**clec-10 – C-type LECtin in Caenorhabditis elegans**

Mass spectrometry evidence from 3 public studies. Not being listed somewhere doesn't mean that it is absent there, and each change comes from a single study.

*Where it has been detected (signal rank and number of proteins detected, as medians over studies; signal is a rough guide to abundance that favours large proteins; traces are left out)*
- young adult	no. 3000 of 5400 (1 study)

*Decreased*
- whole L1 larvae of Caenorhabditis elegans (wild type N2); UV-B (60 mJ/cm2, 6 h) vs mock treatment: 1.8× (n=5)
- whole Caenorhabditis elegans worms; ufd-3 mutant vs wild type: 2.6× (n=3)
- 1-day-old adult Caenorhabditis elegans wild-type worms; cisplatin (300 ug/ml, 6 h) vs untreated: 1.7× (n=4)
- 1-day-old adult Caenorhabditis elegans sek-1 mutant worms; cisplatin (300 ug/ml, 6 h) vs untreated, in sek-1 mutants: 1.5× (n=4)